KIF2A, Kinesin-like protein KIF2A, Homo sapiens (entries 1 to 273 of 821)

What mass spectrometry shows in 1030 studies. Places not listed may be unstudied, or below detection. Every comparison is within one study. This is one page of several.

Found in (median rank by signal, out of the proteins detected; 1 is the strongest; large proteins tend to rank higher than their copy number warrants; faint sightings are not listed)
* CD4+ CAR-T cells	#170 of 5100 (1 study)
* blood platelets	#250 of 2600 (4 studies, 200 to 390)
* platelets	#310 of 3100 (7 studies, 140 to 820)
* T2 cells	#420 of 4700 (1 study)
* hippocampal graft (Homo sapiens with Mus musculus)	#650 of 7600 (1 study)
* cortical organoids	#520 of 4900 (4 studies, 320 to 1000)
* SNU-423 cells	#620 of 6600 (1 study)
* embryoid bodies	#650 of 7200 (1 study)
* Purkinje cells	#450 of 3400 (1 study)
* KCNR cells	#730 of 8700 (1 study)
* T-ALL cells	#750 of 7500 (1 study)
* iPSC-derived dopaminergic neurons	#810 of 8800 (1 study)
* differentiated neurons	#490 of 3200 (1 study)
* induced neurons	#680 of 5900 (5 studies, 560 to 860)
* temporal cortex	#630 of 4800 (2 studies, 540 to 720)
* SEM cells	#830 of 8100 (1 study)
* lymphoma cell lines	#900 of 9100 (1 study)
* TEX cells	#790 of 6800 (1 study)
* substantia nigra	#670 of 4800 (3 studies, 630 to 800)
* Mast97 cells	#910 of 8700 (1 study)
* iPSC-derived neuronal cells	#860 of 7600 (1 study)
* Merkel cell carcinoma xenograft tumor (Homo sapiens with Mus musculus)	#1000 of 11000 (1 study)
* brain	#700 of 4900 (4 studies, 550 to 1200)
* SNU-C5 cells (Homo sapiens with Escherichia coli)	#960 of 9100 (1 study)
* prefrontal cortex	#720 of 5000 (2 studies, 700 to 740)
* fibroblasts (Homo sapiens with Human betaherpesvirus 5)	#860 of 6900 (1 study)
* MAST109 cells	#990 of 8700 (1 study)
* iPSC-derived cortical neurons	#790 of 5500 (2 studies, 300 to 1300)
* striatum	#310 of 840 (1 study)
* giant cell tumor of bone cells	#910 of 7000 (1 study)
* A549 cells (Homo sapiens with Simian adenovirus Y25 with Severe acute respiratory syndrome coronavirus 2)	#870 of 6400 (1 study)
* SNU-C5 cells	#970 of 8000 (1 study)
* MOLT-4 cells	#820 of 5600 (2 studies, 760 to 880)
* Hep3B2.1-7 cells	#900 of 6600 (1 study)
* premotor cortex	#680 of 3700 (1 study)
* iPSC-derived astrocytes (Homo sapiens with JC polyomavirus)	#970 of 7600 (1 study)
* subplate	#320 of 830 (1 study)
* KBM-7 cells	#970 of 7500 (1 study)
* peripheral blood mononuclear cells	#870 of 5900 (5 studies, 680 to 1600)
* oral squamous cell carcinoma	#770 of 4600 (1 study)
* brain endothelial cells	#1000 of 8500 (1 study)
* NB1 cells	#1100 of 8300 (2 studies, 660 to 1500)
* lung endothelial cells	#1100 of 8500 (1 study)
* midbrain organoids	#770 of 4400 (2 studies, 680 to 870)
* medulloblastoma tumor	#1100 of 8300 (1 study)
* NCI-H929 cells	#1100 of 8500 (1 study)
* aortic endothelial cells	#1100 of 8600 (1 study)
* CD8+ CAR-T cells	#950 of 6400 (1 study)
* GSC456 glioblastoma stem cells	#1000 of 7000 (1 study)
* cerebral cortex	#810 of 4600 (6 studies, 350 to 1100)
* trophectoderm-like cells	#1100 of 8600 (1 study)
* activated CD4+ T cells	#710 of 3400 (1 study)
* HFFF2 cells (Homo sapiens with Human betaherpesvirus 5)	#1000 of 6800 (1 study)
* CD4+ T cells	#870 of 5200 (4 studies, 400 to 1600)
* kidney endothelial cells	#1100 of 8500 (1 study)
* 3D bone model	#700 of 3300 (1 study)
* MD55A3 cells	#1100 of 7700 (1 study)
* iPSC-derived neural cells	#1100 of 8300 (1 study)
* HMy2.C1R cells	#1100 of 7700 (1 study)
* osteosarcoma cells	#1100 of 7100 (1 study)
* cerebral organoids	#990 of 6100 (7 studies, 780 to 1300)
* spinal cord	#370 of 820 (1 study)
* hESC-derived organoids	#1100 of 7200 (1 study)
* SH-SY5Y cells	#1100 of 7500 (13 studies, middle half 960 to 1600)
* hippocampus	#830 of 4100 (3 studies, 450 to 960)
* liver endothelial cells	#1200 of 8400 (1 study)
* Flp-In 293 cells	#1200 of 7700 (1 study)
* iPSC-derived neurons	#1100 of 6800 (6 studies, 560 to 2500)
* QBI-293 cells	#1100 of 7000 (1 study)
* cerebellar cortex	#380 of 790 (1 study)
* CD34+ hematopoietic stem/progenitor cells	#1100 of 7000 (1 study)
* KM12 cells	#1000 of 5500 (2 studies, 990 to 1000)
* PeTa cells	#820 of 3700 (1 study)
* cerebellar white matter	#410 of 890 (1 study)
* induced regulatory T cells	#800 of 3500 (1 study)
* dorsal subventricular zone	#380 of 770 (1 study)
* lateral ganglionic eminence	#380 of 770 (1 study)
* K029A cells	#1100 of 6600 (1 study)
* RC-K8 cells	#1200 of 7800 (1 study)
* HEK293 Flp-In cells	#1300 of 8400 (1 study)
* naive T cells	#1000 of 5400 (1 study)
* medial ganglionic eminence	#380 of 760 (1 study)
* A549-hACE2 cells (Homo sapiens with Severe acute respiratory syndrome coronavirus 2)	#1100 of 6700 (1 study)
* cardiac endothelial cells	#1300 of 8400 (1 study)
* A2780 cells	#1200 of 7300 (3 studies, 980 to 1500)
* bone marrow-derived mesenchymal stromal cells	#360 of 650 (1 study)
* neural stem cells	#1300 of 8400 (2 studies, 980 to 1600)
* TT cells	#1300 of 8100 (1 study)
* H226 cells	#810 of 3100 (1 study)
* SK-MEL-28 cells	#1500 of 11000 (1 study)
* frontal cortex	#880 of 3700 (5 studies, 700 to 1800)
* U1 cells (Homo sapiens with Human immunodeficiency virus 1)	#1200 of 6400 (1 study)
* brainstem	#930 of 4000 (1 study)
* blood outgrowth endothelial cells	#1400 of 8300 (1 study)
* neural progenitor cells	#1200 of 6500 (4 studies, 980 to 1400)
* OCI-Ly1 cells	#1300 of 7900 (1 study)
* medulloblastoma	#1300 of 7700 (2 studies, 1000 to 1600)
* luminal progenitor cells	#1100 of 5800 (1 study)
* A549-hACE2 cells	#1200 of 6700 (1 study)
* memory T cells	#1100 of 5500 (1 study)
* pluripotent stem cell-derived neurons	#960 of 4100 (1 study)
* WaGa cells (Homo sapiens with Merkel cell polyomavirus)	#980 of 4200 (1 study)
* middle temporal gyrus	#870 of 3200 (1 study)
* LS180 cells	#1600 of 11000 (1 study)
* 1BR3-hTERT cells	#1300 of 7400 (1 study)
* RD cells (Homo sapiens with Enterovirus A71)	#780 of 2600 (1 study)
* SK-MEL-2 cells	#1200 of 6600 (1 study)
* tumor	#1200 of 6200 (1 study)
* AC16 cells	#1300 of 6500 (2 studies, 870 to 1700)
* T cells	#980 of 3900 (6 studies, 460 to 1400)
* Ishikawa cells	#1300 of 6800 (1 study)
* PSN1 cells	#1500 of 8900 (1 study)
* LPS141 cells	#1300 of 6600 (1 study)
* sensorimotor cortex	#910 of 3200 (1 study)
* SK-N-SH cells (Homo sapiens with Severe acute respiratory syndrome coronavirus 2)	#1100 of 4600 (1 study)
* pancreatic cancer cells	#1300 of 6300 (3 studies, 1200 to 1800)
* HFFF-TERT fibroblasts (Homo sapiens with Human betaherpesvirus 5)	#1400 of 7000 (2 studies, 940 to 1800)
* JJN-3 cells	#1500 of 8400 (1 study)
* renal proximal tubular epithelial cells (Homo sapiens with BK polyomavirus)	#1400 of 7500 (1 study)
* HFFF2 cells	#1300 of 6700 (1 study)
* SIG-M5 cells	#1300 of 5800 (1 study)
* kidney tubular epithelial cells	#1600 of 9200 (1 study)
* CD4+CCR6+ T cells	#1200 of 5000 (1 study)
* Jurkat cells	#1300 of 6300 (16 studies, middle half 1100 to 1400)
* TIG-3 cells	#1400 of 6700 (1 study)
* neurons	#1300 of 5800 (1 study)
* osteoblasts	#1400 of 7100 (1 study)
* mature monocyte-derived dendritic cells (Homo sapiens with human herpesvirus 2)	#1000 of 3800 (1 study)
* cortical neurons	#780 of 2200 (1 study)
* renal proximal tubular epithelial cells	#1500 of 7500 (1 study)
* T24 cells	#1300 of 5700 (3 studies, 940 to 1500)
* A549 cells (Homo sapiens with Human adenovirus C serotype 5)	#1300 of 5600 (1 study)
* RKO cells	#1300 of 5600 (8 studies, middle half 1100 to 1700)
* dentate gyrus	#1200 of 4900 (1 study)
* neuroepithelial stem cells	#960 of 3200 (1 study)
* fibroblasts (Homo sapiens with Murine respirovirus)	#1500 of 7300 (1 study)
* U937 cells	#1200 of 5400 (6 studies, 960 to 1900)
* HEK293A cells	#1100 of 4400 (1 study)
* double-positive cells	#1300 of 5800 (1 study)
* D283 Med cells	#1700 of 9600 (1 study)
* mobilized peripheral blood CD34+ cells	#1600 of 8300 (1 study)
* cortical plate	#880 of 2600 (1 study)
* melanoma	#1500 of 7300 (3 studies, 1400 to 3000)
* NIH:OVCAR-3 cells	#1200 of 4900 (1 study)
* BT-549 cells	#1300 of 5900 (4 studies, 900 to 2900)
* SK-N-BE(2) cells (Homo sapiens with Human alphaherpesvirus 3)	#1300 of 5600 (1 study)
* SD-1 cells	#1300 of 5700 (1 study)
* LX-2 cells	#1500 of 7300 (2 studies, 930 to 2100)
* cancer cell lines	#1500 of 6900 (2 studies, 400 to 2500)
* cerebellum	#1100 of 3700 (5 studies, 720 to 1600)
* urothelial cells	#1500 of 7500 (1 study)
* KM12SM cells	#1400 of 6700 (1 study)
* Ewing sarcoma xenograft tumors (Homo sapiens with Mus musculus)	#1300 of 5600 (1 study)
* ovarian clear cell carcinoma cells	#1400 of 6100 (1 study)
* HFFF-TERT fibroblasts (Homo sapiens with Vaccinia virus)	#1500 of 6900 (2 studies, 1400 to 1600)
* NALM-6 cells	#1600 of 8100 (1 study)
* iPSC-derived cardiac cells	#1500 of 6800 (1 study)
* HFFF-TERT fibroblasts	#1500 of 6900 (2 studies, 1400 to 1600)
* SK-MEL-147 cells	#1600 of 8000 (1 study)
* white matter	#910 of 2600 (5 studies, 630 to 1300)
* neuroblastoma cells	#1100 of 3800 (1 study)
* T-REx-293 cells	#1500 of 7100 (2 studies, 1500 to 1600)
* KG-1 cells	#1400 of 6000 (1 study)
* urothelial cells (Homo sapiens with BK polyomavirus)	#1600 of 7500 (1 study)
* mesenchymal stem cells	#1400 of 6300 (3 studies, 1200 to 2300)
* JeKo-1 cells	#1400 of 5500 (1 study)
* hTERT RPE-1 cells	#1500 of 7100 (3 studies, 1500 to 1800)
* CD3+ T cells	#1000 of 3100 (1 study)
* induced pluripotent stem cells	#1600 of 7200 (19 studies, middle half 1200 to 1800)
* Burkitt lymphoma tumor	#1300 of 4900 (1 study)
* SK-N-BE(2) cells	#1500 of 6600 (2 studies, 1400 to 1600)
* regulatory T cells	#1000 of 3100 (1 study)
* HEL92.1.7 cells	#1400 of 5800 (1 study)
* cervical squamous cell carcinoma cells	#1500 of 6300 (1 study)
* Flp-In T-REx 293 cells	#1700 of 8300 (1 study)
* C1R cells	#870 of 2200 (1 study)
* THP-1 macrophages (Homo sapiens with Vaccinia virus)	#1600 of 7200 (1 study)
* MKL-1 cells (Homo sapiens with Merkel cell polyomavirus)	#1200 of 3900 (1 study)
* ES-2 cells	#1300 of 4800 (1 study)
* glioma stem cells	#1600 of 7000 (3 studies, 1200 to 1900)
* iPSC-derived podocytes	#1100 of 3400 (1 study)
* parietal cortex	#1100 of 3700 (1 study)
* KG-1a cells	#1400 of 6000 (1 study)
* olfactory bulb	#1000 of 3000 (2 studies, 930 to 1100)
* LM2 cells	#1600 of 7400 (1 study)
* low-grade serous ovarian carcinoma cell lines	#1400 of 5500 (1 study)
* iPSC-derived midbrain dopaminergic neurons	#1500 of 6800 (2 studies, 1300 to 1800)
* telencephalic organoids	#1500 of 5900 (1 study)
* 1321N1 cells	#2000 of 11000 (1 study)
* RPMI-8226 cells	#1500 of 6200 (2 studies, 1300 to 1600)
* HEK293 cells	#1500 of 6000 (45 studies, middle half 1300 to 1700)
* neural stem cell spheroids	#990 of 2600 (1 study)
* MEG-01 cells	#1600 of 7300 (2 studies, 930 to 2400)
* amygdala	#800 of 1700 (1 study)
* SKM-1 cells	#1500 of 6000 (1 study)
* monocyte-derived mature dendritic cells	#1200 of 3900 (1 study)
* monocyte-derived mature dendritic cells (Homo sapiens with Human alphaherpesvirus 2)	#1200 of 3900 (1 study)
* iPSC-derived retinal pigment epithelium	#1700 of 7600 (1 study)
* embryonic stem cells	#1600 of 7100 (6 studies, 760 to 2800)
* KM12C cells	#1600 of 6800 (1 study)
* RS4;11 cells	#1500 of 5800 (1 study)
* SU.86.86 cells	#1800 of 7900 (1 study)
* Calu-3 cells (Homo sapiens with Severe acute respiratory syndrome coronavirus 2)	#1700 of 7400 (3 studies, 1300 to 2500)
* HEK293T cells	#1500 of 5500 (41 studies, middle half 1200 to 1700)
* Huh7 cells (Homo sapiens with SARS coronavirus)	#1600 of 6500 (1 study)
* HPAF-II cells	#1400 of 4900 (1 study)
* MRC-5 cells (Homo sapiens with Simian adenovirus Y25 with Severe acute respiratory syndrome coronavirus 2)	#1500 of 5900 (1 study)
* H460 cells	#1600 of 6500 (1 study)
* retina	#1300 of 4100 (2 studies, 1100 to 1500)
* SW480 cells	#1700 of 6900 (7 studies, 1300 to 2200)
* temporal lobe	#1200 of 3800 (1 study)
* colon cancer cells	#1600 of 6100 (1 study)
* OVCAR-3 cells	#1900 of 8700 (2 studies, 1600 to 2100)
* VCaP cells	#1700 of 7100 (1 study)
* pleura	#1500 of 5500 (1 study)
* MNT-1 cells	#1500 of 5800 (2 studies, 1500 to 1600)
* KMS-34 cells	#1400 of 4700 (1 study)
* LP-1 cells	#1800 of 8100 (1 study)
* SW620 cells	#1700 of 6700 (4 studies, 1400 to 1800)
* HAP1 cells	#1700 of 7100 (10 studies, middle half 1300 to 2300)
* SeAx cells	#1200 of 3500 (1 study)
* OCI-AML2 cells	#1500 of 5200 (2 studies, 1100 to 1900)
* K562 cells	#1600 of 6000 (22 studies, middle half 1200 to 1800)
* metastatic pancreatic ductal adenocarcinoma tumor	#1700 of 7000 (1 study)
* glioblastoma cells	#1600 of 6400 (5 studies, 980 to 2500)
* cultured cancer cells	#1900 of 8300 (1 study)
* PLB-985 cells	#1600 of 5900 (1 study)
* monocyte-derived mature dendritic cells (Homo sapiens with Human alphaherpesvirus 1)	#1300 of 3900 (1 study)
* iPSC-derived microglia	#1700 of 6500 (3 studies, 490 to 2100)
* stem cell-derived cerebral organoids	#1600 of 5600 (1 study)
* ARPE-19 cells	#1700 of 6600 (2 studies)
* SW1990 cells	#1800 of 7000 (1 study)
* frontal lobe	#1100 of 3000 (1 study)
* IGROV1 cells	#1500 of 5200 (1 study)
* conventional CD4+ T cells	#1200 of 3000 (1 study)
* podocytes	#1100 of 2900 (1 study)
* proximal tubular epithelial cells	#1700 of 6400 (1 study)
* A549-ACE2 cells (Homo sapiens with Severe acute respiratory syndrome coronavirus 2)	#1600 of 5700 (3 studies, 1000 to 3300)
* HT-29 cells	#1800 of 7100 (6 studies, 1100 to 2800)
* ME-1 cells	#1600 of 5800 (1 study)
* A549 cells	#1700 of 6400 (25 studies, middle half 1400 to 1900)
* HMC3 cells	#1900 of 8100 (2 studies)
* pancreatic neuroendocrine neoplasm	#1800 of 7000 (1 study)
* KYSE-270 cells	#1900 of 8300 (1 study)
* lymphoblastoid cells	#1300 of 3600 (2 studies, 930 to 1700)
* colorectal cancer organoids	#1700 of 6300 (2 studies, 1300 to 2100)
* occipital cortex	#1300 of 3800 (1 study)
* A549-ACE2 cells	#1600 of 5700 (3 studies, 1100 to 3100)
* OKF6/TERT1 cells	#1400 of 4100 (1 study)
* A1847 cells	#1400 of 4400 (1 study)
* Kasumi-1 cells	#1500 of 4500 (3 studies, 920 to 1500)
* CHP-212 cells	#950 of 1900 (1 study)
* U-87 MG cells	#1900 of 7400 (3 studies, 1600 to 1900)
* MM6 cells	#1700 of 5900 (1 study)
* EA.hy926 cells	#1900 of 7900 (2 studies, 1900 to 2000)
* A549 cells (Homo sapiens with Influenza A virus)	#1800 of 7100 (4 studies, 1500 to 2100)
* bone marrow plasma cells	#1500 of 4900 (2 studies, 1200 to 1900)
* leukemic stem/progenitor cells	#1900 of 7800 (1 study)
* vertebra bone marrow	#1600 of 5400 (1 study)
* fibroblasts (Homo sapiens with human cytomegalovirus)	#1800 of 6600 (1 study)
* OPM-2 cells	#2000 of 8100 (1 study)
* HEK293T cells (Homo sapiens with Severe acute respiratory syndrome coronavirus 2)	#1600 of 5200 (1 study)
* AMO-1 cells	#1400 of 3900 (2 studies, 900 to 1900)
* 293T cells (Homo sapiens with Severe acute respiratory syndrome coronavirus 2)	#1900 of 7600 (1 study)
* Ramos cells	#1500 of 4500 (5 studies, 1300 to 3000)
* COR-L24 cells	#2000 of 8500 (1 study)
* UPMM3 cells	#1300 of 3200 (1 study)
* NCI-H660 cells	#2200 of 9500 (1 study)
* occipital artery	#1400 of 4200 (1 study)
* brain organoids (Homo sapiens with Oropouche virus)	#1600 of 5200 (1 study)
* SW1463 cells	#2100 of 8600 (1 study)
* SupT1 cells	#1100 of 2300 (1 study)
* pancreatic stroma	#1600 of 5300 (1 study)